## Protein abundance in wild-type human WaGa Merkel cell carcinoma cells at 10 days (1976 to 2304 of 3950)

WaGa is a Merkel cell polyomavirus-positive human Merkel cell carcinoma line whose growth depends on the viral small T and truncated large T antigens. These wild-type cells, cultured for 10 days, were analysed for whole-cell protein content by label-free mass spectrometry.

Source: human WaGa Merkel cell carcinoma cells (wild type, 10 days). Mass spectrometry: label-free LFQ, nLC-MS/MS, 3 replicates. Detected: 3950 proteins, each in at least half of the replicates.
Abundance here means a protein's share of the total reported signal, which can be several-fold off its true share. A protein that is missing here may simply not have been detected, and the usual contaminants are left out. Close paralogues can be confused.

| gene | protein | share (ppm) | found in |
| --- | --- | --- | --- |
| MAVS | Mitochondrial antiviral-signaling protein | 46 | 3/3 |
| ANXA4 | Annexin A4 | 46 | 3/3 |
| DBT | Lipoamide acyltransferase component of branched-chain alpha-keto acid dehydrogenase complex, mitochondrial | 46 | 3/3 |
| NIPBL | Nipped-B-like protein | 46 | 3/3 |
| COL6A6 | Collagen alpha-6(VI) chain | 46 | 2/3 |
| LYPLA2 | Acyl-protein thioesterase 2 | 46 | 3/3 |
| RBM22 | Pre-mRNA-splicing factor RBM22 | 46 | 3/3 |
| ATG3 | Ubiquitin-like-conjugating enzyme ATG3 | 46 | 3/3 |
| ACSF3 | Malonate--CoA ligase ACSF3, mitochondrial | 46 | 3/3 |
| MRPL37 | Large ribosomal subunit protein mL37 | 46 | 3/3 |
| GCSH | Glycine cleavage system H protein, mitochondrial | 46 | 3/3 |
| PRKACA | cAMP-dependent protein kinase catalytic subunit alpha | 45 | 3/3 |
| FSD1 | Fibronectin type III and SPRY domain-containing protein 1 | 45 | 3/3 |
| EIF2B3 | Translation initiation factor eIF2B subunit gamma | 45 | 3/3 |
| OAT | Ornithine aminotransferase, mitochondrial | 45 | 3/3 |
| RANBP9 | Ran-binding protein 9 | 45 | 3/3 |
| RELL1 | RELT-like protein 1 | 45 | 3/3 |
| CPT1A | Carnitine O-palmitoyltransferase 1, liver isoform | 45 | 3/3 |
| MAD1L1 | Mitotic spindle assembly checkpoint protein MAD1 | 45 | 3/3 |
| XPNPEP1 | Xaa-Pro aminopeptidase 1 | 45 | 3/3 |
| ATP2B2 | Plasma membrane calcium-transporting ATPase 2 | 45 | 3/3 |
| SLTM | SAFB-like transcription modulator | 45 | 3/3 |
| PKP3 | Plakophilin-3 | 45 | 3/3 |
| MBLAC2 | Acyl-coenzyme A thioesterase MBLAC2 | 45 | 3/3 |
| SCAMP2 | Secretory carrier-associated membrane protein 2 | 45 | 3/3 |
| PAM16 | Mitochondrial import inner membrane translocase subunit TIM16 | 45 | 3/3 |
| HIP1 | Huntingtin-interacting protein 1 | 45 | 3/3 |
| EXOC4 | Exocyst complex component 4 | 45 | 3/3 |
| FIS1 | Mitochondrial fission 1 protein | 45 | 3/3 |
| POP1 | Ribonucleases P/MRP protein subunit POP1 | 45 | 3/3 |
| SDF4 | 45 kDa calcium-binding protein | 45 | 3/3 |
| FMC1 | Protein FMC1 homolog | 45 | 3/3 |
| SPRYD4 | SPRY domain-containing protein 4 | 45 | 3/3 |
| CASK | Peripheral plasma membrane protein CASK | 45 | 3/3 |
| OGT | UDP-N-acetylglucosamine--peptide N-acetylglucosaminyltransferase 110 kDa subunit | 45 | 3/3 |
| YKT6 | Synaptobrevin homolog YKT6 | 45 | 3/3 |
| UBE2V1 | Ubiquitin-conjugating enzyme E2 variant 1 | 44 | 3/3 |
| NDUFS5 | NADH dehydrogenase [ubiquinone] iron-sulfur protein 5 | 44 | 3/3 |
| BYSL | Bystin | 44 | 3/3 |
| AAMP | Angio-associated migratory cell protein | 44 | 3/3 |
| TMEM11 | Transmembrane protein 11, mitochondrial | 44 | 3/3 |
| ARPC5L | Actin-related protein 2/3 complex subunit 5-like protein | 44 | 3/3 |
| EXOSC5 | Exosome complex component RRP46 | 44 | 3/3 |
| COPZ1 | Coatomer subunit zeta-1 | 44 | 3/3 |
| RMDN1 | Regulator of microtubule dynamics protein 1 | 44 | 3/3 |
| AHCYL1 | S-adenosylhomocysteine hydrolase-like protein 1 | 44 | 3/3 |
| SLC29A1 | Equilibrative nucleoside transporter 1 | 44 | 3/3 |
| BROX | BRO1 domain-containing protein BROX | 44 | 3/3 |
| F11R | Junctional adhesion molecule A | 44 | 3/3 |
| MAP1LC3B/MAP1LC3B2 | Microtubule-associated protein 1 light chain 3 beta | 44 | 3/3 |
| SMN1 | Survival motor neuron protein | 44 | 3/3 |
| DYNC1LI2 | Cytoplasmic dynein 1 light intermediate chain 2 | 44 | 3/3 |
| DPP7 | Dipeptidyl peptidase 2 | 44 | 3/3 |
| NAPG | Gamma-soluble NSF attachment protein | 44 | 3/3 |
| MON2 | Protein MON2 homolog | 44 | 3/3 |
| PBDC1 | Protein PBDC1 | 44 | 3/3 |
| SMARCD1 | SWI/SNF-related matrix-associated actin-dependent regulator of chromatin subfamily D member 1 | 44 | 3/3 |
| NPTN | Neuroplastin | 43 | 3/3 |
| NT5DC2 | 5'-nucleotidase domain-containing protein 2 | 43 | 3/3 |
| PALM | Paralemmin-1 | 43 | 3/3 |
| TIMM10 | Mitochondrial import inner membrane translocase subunit Tim10 | 43 | 3/3 |
| MFAP1 | Microfibrillar-associated protein 1 | 43 | 3/3 |
| THBS1 | Thrombospondin-1 | 43 | 3/3 |
| SLC27A2 | Long-chain fatty acid transport protein 2 | 43 | 3/3 |
| TIAL1 | Nucleolysin TIAR | 43 | 3/3 |
| LEMD3 | Inner nuclear membrane protein Man1 | 43 | 3/3 |
| ZNF598 | E3 ubiquitin-protein ligase ZNF598 | 43 | 3/3 |
| BID | BH3-interacting domain death agonist | 42 | 3/3 |
| ADI1 | Acireductone dioxygenase | 42 | 3/3 |
| PIN4 | Peptidyl-prolyl cis-trans isomerase NIMA-interacting 4 | 42 | 3/3 |
| NIF3L1 | NIF3-like protein 1 | 42 | 3/3 |
| EEA1 | Early endosome antigen 1 | 42 | 3/3 |
| DERA | Deoxyribose-phosphate aldolase | 42 | 3/3 |
| HPCAL1 | Hippocalcin-like protein 1 | 42 | 3/3 |
| LAS1L | Ribosomal biogenesis protein LAS1L | 42 | 3/3 |
| TMA16 | Translation machinery-associated protein 16 | 42 | 3/3 |
| FRG1 | Protein FRG1 | 42 | 3/3 |
| HDHD2 | Haloacid dehalogenase-like hydrolase domain-containing protein 2 | 42 | 3/3 |
| LCMT1 | Leucine carboxyl methyltransferase 1 | 42 | 3/3 |
| MRPS31 | Small ribosomal subunit protein mS31 | 42 | 3/3 |
| KNTC1 | Kinetochore-associated protein 1 | 42 | 3/3 |
| ZCCHC8 | Zinc finger CCHC domain-containing protein 8 | 42 | 3/3 |
| LAMTOR1 | Ragulator complex protein LAMTOR1 | 42 | 3/3 |
| CNPY1 | Protein canopy homolog 1 | 42 | 3/3 |
| NDUFV2 | NADH dehydrogenase [ubiquinone] flavoprotein 2, mitochondrial | 42 | 3/3 |
| DCUN1D1 | DCN1-like protein 1 | 42 | 3/3 |
| SMNDC1 | Survival of motor neuron-related-splicing factor 30 | 42 | 3/3 |
| RBM27 | RNA-binding protein 27 | 42 | 3/3 |
| DPM3 | Dolichol-phosphate mannosyltransferase subunit 3 | 42 | 3/3 |
| EXOSC8 | Exosome complex component RRP43 | 42 | 3/3 |
| GCDH | Glutaryl-CoA dehydrogenase, mitochondrial | 42 | 3/3 |
| SAFB2 | Scaffold attachment factor B2 | 42 | 3/3 |
| NXN | Nucleoredoxin | 41 | 3/3 |
| SEC61G | Protein transport protein Sec61 subunit gamma | 41 | 3/3 |
| CPSF4 | Cleavage and polyadenylation specificity factor subunit 4 | 41 | 3/3 |
| TBC1D9B | TBC1 domain family member 9B | 41 | 3/3 |
| CORO2A | Coronin-2A | 41 | 3/3 |
| CACNA2D1 | Voltage-dependent calcium channel subunit alpha-2/delta-1 | 41 | 3/3 |
| TOMM6 | Mitochondrial import receptor subunit TOM6 homolog | 41 | 3/3 |
| DCAF1 | DDB1- and CUL4-associated factor 1 | 41 | 3/3 |
| BAZ1A | Bromodomain adjacent to zinc finger domain protein 1A | 41 | 3/3 |
| CSNK1A1/CSNK1A1L | Casein kinase I isoform alpha | 41 | 3/3 |
| ATAD1 | Outer mitochondrial transmembrane helix translocase | 41 | 3/3 |
| PDLIM1 | PDZ and LIM domain protein 1 | 41 | 3/3 |
| PFN2 | Profilin-2 | 41 | 3/3 |
| EPS15 | Epidermal growth factor receptor substrate 15 | 41 | 3/3 |
| LIMA1 | LIM domain and actin-binding protein 1 | 41 | 3/3 |
| KLC4 | Kinesin light chain 4 | 41 | 3/3 |
| DNAJC13 | DnaJ homolog subfamily C member 13 | 41 | 3/3 |
| ZNF148 | Zinc finger protein 148 | 41 | 3/3 |
| MRPL44 | Large ribosomal subunit protein mL44 | 41 | 3/3 |
| SNAP25 | Synaptosomal-associated protein 25 | 41 | 3/3 |
| DDRGK1 | DDRGK domain-containing protein 1 | 41 | 3/3 |
| APOE | Apolipoprotein E | 41 | 3/3 |
| TBL2 | Transducin beta-like protein 2 | 41 | 3/3 |
| FANCI | Fanconi anemia group I protein | 41 | 3/3 |
| AP3B1 | AP-3 complex subunit beta-1 | 41 | 3/3 |
| PRPF38A | Pre-mRNA-splicing factor 38A | 41 | 3/3 |
| DNAJC9 | DnaJ homolog subfamily C member 9 | 41 | 3/3 |
| LEO1 | RNA polymerase-associated protein LEO1 | 40 | 3/3 |
| MACF1 | Microtubule-actin cross-linking factor 1, isoforms 1/2/3/4/5 | 40 | 3/3 |
| PALS2 | Protein PALS2 | 40 | 3/3 |
| NPC1 | NPC intracellular cholesterol transporter 1 | 40 | 3/3 |
| MEPCE | 7SK snRNA methylphosphate capping enzyme | 40 | 3/3 |
| TRAPPC3 | Trafficking protein particle complex subunit 3 | 40 | 3/3 |
| ELP1 | Elongator complex protein 1 | 40 | 3/3 |
| STX7 | Syntaxin-7 | 40 | 3/3 |
| HOOK1 | Protein Hook homolog 1 | 40 | 3/3 |
| RNASEH2A | Ribonuclease H2 subunit A | 40 | 3/3 |
| TRIP4 | Activating signal cointegrator 1 | 40 | 3/3 |
| CCDC6 | Coiled-coil domain-containing protein 6 | 40 | 3/3 |
| PICALM | Phosphatidylinositol-binding clathrin assembly protein | 40 | 3/3 |
| SELENOI | Ethanolaminephosphotransferase 1 | 40 | 3/3 |
| ADPRS | ADP-ribosylhydrolase ARH3 | 40 | 3/3 |
| CPOX | Oxygen-dependent coproporphyrinogen-III oxidase, mitochondrial | 40 | 3/3 |
| SEC11C | Signal peptidase complex catalytic subunit SEC11C | 40 | 3/3 |
| ACTL6B | Actin-like protein 6B | 40 | 3/3 |
| MCCC1 | Methylcrotonoyl-CoA carboxylase subunit alpha, mitochondrial | 40 | 3/3 |
| NFXL1 | NF-X1-type zinc finger protein NFXL1 | 40 | 3/3 |
| KPNA3 | Importin subunit alpha-4 | 40 | 3/3 |
| NUP54 | Nucleoporin p54 | 40 | 3/3 |
| UBQLN4 | Ubiquilin-4 | 40 | 3/3 |
| CNOT9 | CCR4-NOT transcription complex subunit 9 | 40 | 3/3 |
| NOC2L | Nucleolar complex protein 2 homolog | 40 | 3/3 |
| MRPS9 | Small ribosomal subunit protein uS9m | 39 | 3/3 |
| ZCCHC3 | Zinc finger CCHC domain-containing protein 3 | 39 | 3/3 |
| ARSB | Arylsulfatase B | 39 | 3/3 |
| MOV10 | Helicase MOV-10 | 39 | 3/3 |
| UNC45A | Protein unc-45 homolog A | 39 | 3/3 |
| NCAPG | Condensin complex subunit 3 | 39 | 3/3 |
| GRPEL2 | GrpE protein homolog 2, mitochondrial | 39 | 3/3 |
| ADRM1 | Proteasomal ubiquitin receptor ADRM1 | 39 | 3/3 |
| NPC2 | NPC intracellular cholesterol transporter 2 | 39 | 3/3 |
| LNPEP | Leucyl-cystinyl aminopeptidase | 39 | 3/3 |
| ZNF385A | Zinc finger protein 385A | 39 | 3/3 |
| DHX16 | Pre-mRNA-splicing factor ATP-dependent RNA helicase DHX16 | 39 | 3/3 |
| NUP43 | Nucleoporin Nup43 | 39 | 3/3 |
| MMS19 | MMS19 nucleotide excision repair protein homolog | 39 | 3/3 |
| NUDT16L1 | Tudor-interacting repair regulator protein | 39 | 3/3 |
| GOLGA3 | Golgin subfamily A member 3 | 39 | 3/3 |
| PDPR | Pyruvate dehydrogenase phosphatase regulatory subunit, mitochondrial | 39 | 3/3 |
| DBNL | Drebrin-like protein | 39 | 3/3 |
| SEC24D | Protein transport protein Sec24D | 39 | 3/3 |
| COA3 | Cytochrome c oxidase assembly factor 3 homolog, mitochondrial | 39 | 3/3 |
| COG2 | Conserved oligomeric Golgi complex subunit 2 | 39 | 3/3 |
| GOLGA5 | Golgin subfamily A member 5 | 39 | 3/3 |
| RNF114 | E3 ubiquitin-protein ligase RNF114 | 39 | 3/3 |
| PUS7 | Pseudouridylate synthase 7 homolog | 39 | 3/3 |
| PRPF38B | Pre-mRNA-splicing factor 38B | 39 | 3/3 |
| MRPS27 | Small ribosomal subunit protein mS27 | 39 | 3/3 |
| CHMP5 | Charged multivesicular body protein 5 | 39 | 3/3 |
| KIAA1217 | Sickle tail protein homolog | 38 | 3/3 |
| MAZ | Myc-associated zinc finger protein | 38 | 3/3 |
| ACO1 | Cytoplasmic aconitate hydratase | 38 | 3/3 |
| ZC3H11A | Zinc finger CCCH domain-containing protein 11A | 38 | 3/3 |
| POLD2 | DNA polymerase delta subunit 2 | 38 | 3/3 |
| CDS2 | Phosphatidate cytidylyltransferase 2 | 38 | 3/3 |
| GHITM | Growth hormone-inducible transmembrane protein | 38 | 3/3 |
| SNX18 | Sorting nexin-18 | 38 | 3/3 |
| DIDO1 | Death-inducer obliterator 1 | 38 | 3/3 |
| PRIM2 | DNA primase large subunit | 38 | 3/3 |
| IDE | Insulin-degrading enzyme | 38 | 3/3 |
| DERL1 | Derlin-1 | 38 | 3/3 |
| VPS51 | Vacuolar protein sorting-associated protein 51 homolog | 38 | 3/3 |
| WAPL | Wings apart-like protein homolog | 38 | 3/3 |
| HEXIM1 | Protein HEXIM1 | 38 | 3/3 |
| FAHD1 | Oxaloacetate tautomerase FAHD1, mitochondrial | 38 | 3/3 |
| NIFK | MKI67 FHA domain-interacting nucleolar phosphoprotein | 38 | 3/3 |
| RNASEH2B | Ribonuclease H2 subunit B | 38 | 3/3 |
| CDIPT | CDP-diacylglycerol--inositol 3-phosphatidyltransferase | 38 | 3/3 |
| GNAI3 | Guanine nucleotide-binding protein G(i) subunit alpha-3 | 38 | 3/3 |
| SF3B4 | Splicing factor 3B subunit 4 | 38 | 3/3 |
| USP11 | Ubiquitin carboxyl-terminal hydrolase 11 | 38 | 3/3 |
| PLGRKT | Plasminogen receptor (KT) | 38 | 3/3 |
| CDK4 | Cyclin-dependent kinase 4 | 38 | 3/3 |
| FYN | Tyrosine-protein kinase Fyn | 38 | 3/3 |
| ABHD16A | Phosphatidylserine lipase ABHD16A | 38 | 3/3 |
| MBNL1 | Muscleblind-like protein 1 | 38 | 3/3 |
| NEDD8 | Ubiquitin-like protein NEDD8 | 38 | 3/3 |
| GTF3C2 | General transcription factor 3C polypeptide 2 | 38 | 3/3 |
| FAM3C | Protein FAM3C | 38 | 3/3 |
| NFIB | Nuclear factor 1 B-type | 38 | 3/3 |
| MYO1C | Unconventional myosin-Ic | 38 | 3/3 |
| RER1 | Protein RER1 | 38 | 3/3 |
| S100A1 | Protein S100-A1 | 38 | 3/3 |
| HMOX2 | Heme oxygenase 2 | 38 | 3/3 |
| INTS1 | Integrator complex subunit 1 | 37 | 3/3 |
| HPDL | 4-hydroxyphenylpyruvate dioxygenase-like protein | 37 | 3/3 |
| PANK4 | 4'-phosphopantetheine phosphatase | 37 | 3/3 |
| CLPTM1L | Lipid scramblase CLPTM1L | 37 | 3/3 |
| WDR70 | WD repeat-containing protein 70 | 37 | 3/3 |
| NT5DC1 | 5'-nucleotidase domain-containing protein 1 | 37 | 3/3 |
| AP2A1 | AP-2 complex subunit alpha-1 | 37 | 3/3 |
| HSPA13 | Heat shock 70 kDa protein 13 | 37 | 3/3 |
| ERLIN2 | Erlin-2 | 37 | 3/3 |
| DCAKD | Dephospho-CoA kinase domain-containing protein | 37 | 3/3 |
| CLPX | ATP-dependent clpX-like chaperone, mitochondrial | 37 | 3/3 |
| SH3GL1 | Endophilin-A2 | 37 | 3/3 |
| LRWD1 | Leucine-rich repeat and WD repeat-containing protein 1 | 37 | 3/3 |
| BCL2L1 | Bcl-2-like protein 1 | 37 | 3/3 |
| GTPBP4 | GTP-binding protein 4 | 37 | 3/3 |
| PGP | Glycerol-3-phosphate phosphatase | 37 | 3/3 |
| FAM20B | Glycosaminoglycan xylosylkinase | 37 | 3/3 |
| TUBGCP2 | Gamma-tubulin complex component 2 | 37 | 3/3 |
| SIRT2 | NAD-dependent protein deacetylase sirtuin-2 | 37 | 3/3 |
| RBM12B | RNA-binding protein 12B | 37 | 3/3 |
| DR1 | Protein Dr1 | 37 | 3/3 |
| ASPSCR1 | Tether containing UBX domain for GLUT4 | 37 | 3/3 |
| MMGT1 | ER membrane protein complex subunit 5 | 37 | 3/3 |
| RPE | Ribulose-phosphate 3-epimerase | 37 | 2/3 |
| CLTB | Clathrin light chain B | 37 | 3/3 |
| HDAC1 | Histone deacetylase 1 | 37 | 3/3 |
| GPAA1 | GPI-anchor transamidase component GPAA1 | 36 | 3/3 |
| LCLAT1 | Lysocardiolipin acyltransferase 1 | 36 | 3/3 |
| AAAS | Aladin | 36 | 3/3 |
| ARMC1 | Armadillo repeat-containing protein 1 | 36 | 3/3 |
| RAB2B | Ras-related protein Rab-2B | 36 | 3/3 |
| PTCD3 | Small ribosomal subunit protein mS39 | 36 | 3/3 |
| CUL1 | Cullin-1 | 36 | 3/3 |
| WDR26 | WD repeat-containing protein 26 | 36 | 3/3 |
| NTMT1 | N-terminal Xaa-Pro-Lys N-methyltransferase 1 | 36 | 3/3 |
| LRRC40 | Leucine-rich repeat-containing protein 40 | 36 | 3/3 |
| BZW1 | eIF5-mimic protein 2 | 36 | 3/3 |
| INPPL1 | Phosphatidylinositol 3,4,5-trisphosphate 5-phosphatase 2 | 36 | 3/3 |
| GUK1 | Guanylate kinase | 36 | 3/3 |
| PPIE | Peptidyl-prolyl cis-trans isomerase E | 36 | 3/3 |
| HCCS | Holocytochrome c-type synthase | 36 | 3/3 |
| DRG2 | Developmentally-regulated GTP-binding protein 2 | 36 | 3/3 |
| RABGGTA | Geranylgeranyl transferase type-2 subunit alpha | 36 | 3/3 |
| NUP35 | Nucleoporin NUP35 | 36 | 3/3 |
| SEC23IP | SEC23-interacting protein | 36 | 3/3 |
| TIMM29 | Mitochondrial import inner membrane translocase subunit Tim29 | 36 | 3/3 |
| ATXN3 | Ataxin-3 | 36 | 3/3 |
| GNG4 | Guanine nucleotide-binding protein G(I)/G(S)/G(O) subunit gamma-4 | 36 | 3/3 |
| POLR1A | DNA-directed RNA polymerase I subunit RPA1 | 36 | 3/3 |
| NSDHL | Sterol-4-alpha-carboxylate 3-dehydrogenase, decarboxylating | 36 | 3/3 |
| ARPC5 | Actin-related protein 2/3 complex subunit 5 | 36 | 3/3 |
| ADAM10 | Disintegrin and metalloproteinase domain-containing protein 10 | 36 | 3/3 |
| SEC62 | Translocation protein SEC62 | 36 | 3/3 |
| CEP135 | Centrosomal protein of 135 kDa | 36 | 2/3 |
| ATG7 | Ubiquitin-like modifier-activating enzyme ATG7 | 36 | 3/3 |
| KDM3B | Lysine-specific demethylase 3B | 36 | 3/3 |
| MARCHF5 | E3 ubiquitin-protein ligase MARCHF5 | 36 | 3/3 |
| CDH2 | Cadherin-2 | 36 | 3/3 |
| DDAH1 | N(G),N(G)-dimethylarginine dimethylaminohydrolase 1 | 36 | 3/3 |
| SGPL1 | Sphingosine-1-phosphate lyase 1 | 36 | 3/3 |
| ARHGAP35 | Rho GTPase-activating protein 35 | 36 | 3/3 |
| MPI | Mannose-6-phosphate isomerase | 36 | 3/3 |
| POLR2C | DNA-directed RNA polymerase II subunit RPB3 | 36 | 3/3 |
| ATM | Serine-protein kinase ATM | 35 | 3/3 |
| ANAPC7 | Anaphase-promoting complex subunit 7 | 35 | 3/3 |
| RNASEH2C | Ribonuclease H2 subunit C | 35 | 3/3 |
| LMF2 | Lipase maturation factor 2 | 35 | 3/3 |
| PTDSS1 | Phosphatidylserine synthase 1 | 35 | 3/3 |
| POGLUT3 | Protein O-glucosyltransferase 3 | 35 | 3/3 |
| NFIA | Nuclear factor 1 A-type | 35 | 3/3 |
| RALGAPB | Ral GTPase-activating protein subunit beta | 35 | 3/3 |
| RUFY1 | RUN and FYVE domain-containing protein 1 | 35 | 3/3 |
| GOLGA4 | Golgin subfamily A member 4 | 35 | 3/3 |
| TMED3 | Transmembrane emp24 domain-containing protein 3 | 35 | 3/3 |
| DYSF | Dysferlin | 35 | 3/3 |
| CXADR | Coxsackievirus and adenovirus receptor | 35 | 3/3 |
| USP47 | Ubiquitin carboxyl-terminal hydrolase 47 | 35 | 3/3 |
| NCOR1 | Nuclear receptor corepressor 1 | 35 | 3/3 |
| LGALS3 | Galectin-3 | 35 | 3/3 |
| EBNA1BP2 | Probable rRNA-processing protein EBP2 | 35 | 3/3 |
| ERC1 | ELKS/Rab6-interacting/CAST family member 1 | 35 | 3/3 |
| LRRC8D | Volume-regulated anion channel subunit LRRC8D | 35 | 3/3 |
| EXOSC6 | Exosome complex component MTR3 | 35 | 3/3 |
| ACOT13 | Acyl-coenzyme A thioesterase 13 | 35 | 3/3 |
| VPS53 | Vacuolar protein sorting-associated protein 53 homolog | 35 | 3/3 |
| COMMD9 | COMM domain-containing protein 9 | 35 | 3/3 |
| MRTO4 | mRNA turnover protein 4 homolog | 35 | 3/3 |
| MRPS5 | Small ribosomal subunit protein uS5m | 35 | 3/3 |
| L2HGDH | L-2-hydroxyglutarate dehydrogenase, mitochondrial | 35 | 3/3 |
| NDUFA6 | NADH dehydrogenase [ubiquinone] 1 alpha subcomplex subunit 6 | 34 | 3/3 |
| NFIC | Nuclear factor 1 C-type | 34 | 3/3 |
| GNAQ | Guanine nucleotide-binding protein G(q) subunit alpha | 34 | 3/3 |
| GTF3C3 | General transcription factor 3C polypeptide 3 | 34 | 3/3 |
| CDKN2A | Cyclin-dependent kinase inhibitor 2A | 34 | 3/3 |
| PI4KA | Phosphatidylinositol 4-kinase alpha | 34 | 3/3 |
| TUBGCP3 | Gamma-tubulin complex component 3 | 34 | 3/3 |
| UFC1 | Ubiquitin-fold modifier-conjugating enzyme 1 | 34 | 3/3 |
| SMG1 | Serine/threonine-protein kinase SMG1 | 34 | 3/3 |
| PSMG1 | Proteasome assembly chaperone 1 | 34 | 3/3 |
| PKP2 | Plakophilin-2 | 34 | 3/3 |
| SH3BGRL | Adapter SH3BGRL | 34 | 3/3 |
| PLEKHA6 | Pleckstrin homology domain-containing family A member 6 | 34 | 3/3 |
| BTAF1 | TATA-binding protein-associated factor 172 | 34 | 3/3 |
| RRBP1 | Ribosome-binding protein 1 | 34 | 3/3 |
| PODXL | Podocalyxin | 34 | 3/3 |
| SPTLC2 | Serine palmitoyltransferase 2 | 34 | 3/3 |
| PLCG1 | 1-phosphatidylinositol 4,5-bisphosphate phosphodiesterase gamma-1 | 34 | 3/3 |
| POLDIP2 | Polymerase delta-interacting protein 2 | 34 | 3/3 |
| PPFIA1 | Liprin-alpha-1 | 34 | 3/3 |
| PCBD1 | Pterin-4-alpha-carbinolamine dehydratase | 34 | 3/3 |
| SPPL2A | Signal peptide peptidase-like 2A | 34 | 3/3 |
| SAP130 | Histone deacetylase complex subunit SAP130 | 34 | 3/3 |
| UFD1 | Ubiquitin recognition factor in ER-associated degradation protein 1 | 34 | 3/3 |
| FYTTD1 | UAP56-interacting factor | 33 | 3/3 |
| PARN | Poly(A)-specific ribonuclease PARN | 33 | 3/3 |
| DAP3 | Small ribosomal subunit protein mS29 | 33 | 3/3 |
| URB1 | Nucleolar pre-ribosomal-associated protein 1 | 33 | 3/3 |
| LRP8 | Low-density lipoprotein receptor-related protein 8 | 33 | 3/3 |
| NDUFB6 | NADH dehydrogenase [ubiquinone] 1 beta subcomplex subunit 6 | 33 | 3/3 |
| LYRM7 | Complex III assembly factor LYRM7 | 33 | 3/3 |
| HEATR3 | HEAT repeat-containing protein 3 | 33 | 3/3 |
| PRPSAP1 | Phosphoribosyl pyrophosphate synthase-associated protein 1 | 33 | 3/3 |
| MED23 | Mediator of RNA polymerase II transcription subunit 23 | 33 | 3/3 |